Component of oligomeric Golgi complex 3 (COG3), Gallus gallus

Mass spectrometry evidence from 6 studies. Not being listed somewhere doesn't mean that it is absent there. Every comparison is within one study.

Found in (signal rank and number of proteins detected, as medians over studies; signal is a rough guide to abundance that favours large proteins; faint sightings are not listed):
DT40 cells; rank 2400 of 5100 (2 studies, 2200 to 2600)
liver; rank 3000 of 5300 (1 study)
midbrain; rank 3300 of 5800 (1 study)
bursa of Fabricius (Gallus gallus with Reticuloendotheliosis virus); rank 3500 of 5600 (1 study)

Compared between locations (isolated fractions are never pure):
Gallus gallus embryo cells | migrasomes (collagen) vs cell body | 1.5× lower (n=3)